## Uncharacterized protein, isoform C (Dmel\CG8927) in Drosophila melanogaster

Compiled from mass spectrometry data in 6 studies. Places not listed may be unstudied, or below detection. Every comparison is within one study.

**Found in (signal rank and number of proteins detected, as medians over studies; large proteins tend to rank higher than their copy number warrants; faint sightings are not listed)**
  head | rank 1500 of 5100 (2 studies, 1300 to 1800)
  flight muscle | rank 1300 of 2200 (1 study)
  prepupa | rank 2500 of 6900 (1 study)

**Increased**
  heterozygous atg2 mutation vs mtDNA mutator alone, in whole third instar Drosophila melanogaster larvae: 1.6-fold (n=4)
  heterozygous dilp1 mutation vs mtDNA mutator alone, in whole third instar Drosophila melanogaster larvae: 1.8-fold (n=4)

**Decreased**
  Lsp2 knockdown vs control, in Drosophila melanogaster prepupae: 1.9-fold (n=6)

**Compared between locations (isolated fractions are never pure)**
  jump muscle vs flight muscle, in Drosophila melanogaster: 2.5-fold higher (n=2)